## Actin (PADG_12076) in Paracoccidioides brasiliensis [A0A0A0HRG7]

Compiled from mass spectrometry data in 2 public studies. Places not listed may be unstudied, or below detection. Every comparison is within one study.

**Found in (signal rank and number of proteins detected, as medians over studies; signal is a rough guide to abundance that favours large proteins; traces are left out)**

- yeast cells — no. 54 of 1200 (1 study)
- cultured cells — no. 72 of 1800 (1 study)

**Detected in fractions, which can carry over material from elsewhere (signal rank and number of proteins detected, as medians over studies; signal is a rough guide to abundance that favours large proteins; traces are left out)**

- cultured cells, extracellular vesicles — no. 100 of 660 (1 study)